# cand-1 Cullin-associated NEDD8-dissociated protein 1 in Caenorhabditis elegans [G5ED41]

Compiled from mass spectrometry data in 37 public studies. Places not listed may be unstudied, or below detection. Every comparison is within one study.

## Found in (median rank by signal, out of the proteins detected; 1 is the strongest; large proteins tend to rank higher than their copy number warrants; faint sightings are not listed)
  dauer larva; rank 230 of 3100 (1 study)
  embryo; rank 190 of 1900 (1 study)
  young adult; rank 280 of 3000 (4 studies, 140 to 500)
  larva; rank 330 of 3300 (1 study)
  whole animal; rank 390 of 4300 (5 studies, 110 to 420)
  gravid adult; rank 450 of 3400 (1 study)
  gonad; rank 440 of 2500 (1 study)
  whole body; rank 670 of 4700 (11 studies, middle half 320 to 790)
  whole organism; rank 670 of 4100 (6 studies, 440 to 970)
  adult worm; rank 500 of 2100 (1 study)
  L4 larva; rank 680 of 3800 (2 studies, 540 to 820)
  whole worm; rank 430 of 1400 (1 study)
  germline; rank 410 of 720 (1 study)
  intestine; rank 710 of 2100 (1 study)

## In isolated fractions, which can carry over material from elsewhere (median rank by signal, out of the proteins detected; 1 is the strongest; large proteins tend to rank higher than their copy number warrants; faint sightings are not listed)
  whole-animal lysate, insoluble fraction; rank 160 of 2700 (1 study)
  whole animal, insoluble fraction; rank 270 of 3900 (1 study)
  whole-animal lysate, soluble fraction; rank 590 of 4000 (1 study)
  whole animal, polysomes; rank 520 of 2900 (1 study)
  L4 larva, mitochondria; rank 840 of 5900 (1 study)

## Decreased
  soluble fraction of lysate from non-synchronized hsp-17 deletion Caenorhabditis elegans heated at 37 °C | added Sip1 vs no added chaperone | 1.9× (n=4)
  whole adult C. elegans worms | daf-2(e1370) vs wild type, both at day 15 of adulthood | 1.8× (n=4)

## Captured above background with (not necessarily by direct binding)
  immunoprecipitates from wild-type Caenorhabditis elegans at day 5 of adulthood | anti-Lys48-linked polyubiquitin IP vs anti-FLAG control IP | 7.9× (n=3)
  GFP-Trap pull-downs from Caenorhabditis elegans | GCN-1 pull-down vs N2 control | quantified only in GCN-1 IP (n=3)
  TurboID proximity-labelling pull-downs from adult Caenorhabditis elegans | TurboID::NPP-14 pull-down vs TurboID::PIE-1 3'UTR control | 4.9× (n=3)

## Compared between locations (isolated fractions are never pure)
  Caenorhabditis elegans | gonad vs intestine, tissue pooled from five worms | 1.7× higher (n=4)
  Caenorhabditis elegans | gonad vs intestine | 5.2× higher (n=3)